# Bos taurus CC2D1B – Coiled-coil and C2 domain-containing protein 1B

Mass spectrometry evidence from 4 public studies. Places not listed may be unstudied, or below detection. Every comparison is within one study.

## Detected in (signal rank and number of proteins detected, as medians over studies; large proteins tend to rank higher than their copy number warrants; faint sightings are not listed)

- arcuate nucleus — #2400 of 4300 (1 study)
- myoblasts — #2600 of 4800 (1 study)
- kidney — #3300 of 5200 (1 study)

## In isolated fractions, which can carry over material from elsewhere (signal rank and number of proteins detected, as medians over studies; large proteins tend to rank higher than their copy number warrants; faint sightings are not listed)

- rod outer segments, membranes — #430 of 2900 (1 study)